Title: ZMO1291 Peptidase S10 serine carboxypeptidase, Zymomonas mobilis

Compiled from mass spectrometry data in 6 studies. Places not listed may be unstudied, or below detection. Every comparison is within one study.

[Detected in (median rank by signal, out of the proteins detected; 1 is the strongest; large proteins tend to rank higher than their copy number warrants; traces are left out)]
  cultured cells	#560 of 1600 (5 studies, 300 to 950)

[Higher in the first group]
  cell pellets of Zymomonas mobilis ZM4 expressing Caulobacter crescentus glycosyl hydrolase GH3; cellobiose-adapted growth vs glucose growth: 1.6-fold (n=3)
  Zymomonas mobilis ZM4 cells grown in minimal medium with glucose vs Zymomonas mobilis ZM4 cells grown in rich medium with glucose; minimal vs rich medium, anaerobic, growth phase: 4.2-fold (n=3)
  Zymomonas mobilis ZM4 cells grown in minimal medium with glucose vs Zymomonas mobilis ZM4 cells grown in rich medium with glucose; minimal vs rich medium, anaerobic, stationary phase: 4.6-fold (n=3)
  anaerobic minimal-medium cultures of Zymomonas mobilis ZM4 grown on glucose; ammonium-limited shift to N2 fixation (1 h) vs ammonium-replete control at 1 h: 1.7-fold (n=2)
  anaerobic minimal-medium cultures of Zymomonas mobilis ZM4 grown on glucose; ammonium-limited shift to N2 fixation (2 h) vs ammonium-replete control at 2 h: 1.8-fold (n=2)
  Zymomonas mobilis ZM4 cultures grown anaerobically; 25% hydrolysate vs minimal medium: 1.6-fold (n=3)
  Zymomonas mobilis ZM4 cultures grown anaerobically; 0.3 M ethanol vs untreated minimal medium: 1.7-fold (n=3)
  Zymomonas mobilis ZM4 cultures grown anaerobically; 0.1 M isobutanol vs untreated minimal medium: 1.6-fold (n=4)

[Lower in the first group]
  xylose-utilizing Zymomonas mobilis 2032 cells fermenting synthetic hydrolysate; lignocellulose-derived inhibitors vs none, early-xylose phase: 1.6-fold (n=3)
  xylose-utilizing Zymomonas mobilis 2032 cells fermenting synthetic hydrolysate; lignocellulose-derived inhibitors vs none, late-xylose phase: 1.5-fold (n=3)
  extracellular fraction (culture supernatant) of Zymomonas mobilis ZM4 expressing Caulobacter crescentus glycosyl hydrolase GH3; cellobiose-adapted growth vs glucose growth: 2.4-fold (n=3)
  extracellular fraction (culture supernatant) of Zymomonas mobilis ZM4 expressing Caulobacter crescentus glycosyl hydrolase GH3; sucrose-adapted growth vs glucose growth: 2.3-fold (n=3)
  Zymomonas mobilis ZM4 cells grown in rich medium with glucose; aerobic vs anaerobic growth, rich medium, growth phase: 1.7-fold (n=3)
  Zymomonas mobilis ZM4 cells grown in rich medium with glucose; aerobic vs anaerobic growth, rich medium, stationary phase: 1.8-fold (n=3)
  Zymomonas mobilis ZM4 cultures grown anaerobically; 50% hydrolysate vs minimal medium: 2.6-fold (n=3)
  Zymomonas mobilis ZM4 cultures grown anaerobically; 100% hydrolysate vs minimal medium: 8.1-fold (n=3)
  Zymomonas mobilis ZM4 cultures grown anaerobically; 0.15 M isobutanol vs untreated minimal medium: 3.7-fold (n=4)